Title: Chaetomium thermophilum R3H domain-containing protein (CTHT_0052000) [G0SDJ4]

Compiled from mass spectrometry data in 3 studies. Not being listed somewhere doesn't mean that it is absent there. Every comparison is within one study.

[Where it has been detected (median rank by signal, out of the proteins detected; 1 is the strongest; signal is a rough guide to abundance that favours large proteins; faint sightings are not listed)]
• cultured cells  rank 2300 of 5000 (1 study)
• mycelium  rank 2000 of 3700 (1 study)

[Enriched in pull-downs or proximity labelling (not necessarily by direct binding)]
• ribosome-pellet fraction of anti-FLAG pull-downs from Chaetomium thermophilum membranes; SND3-TwinStrep/CCDC47-FLAG pull-down vs wild-type control pull-down, both in the ribosome-pellet fraction: quantified only in SND3/CCDC47 pellet (n=4)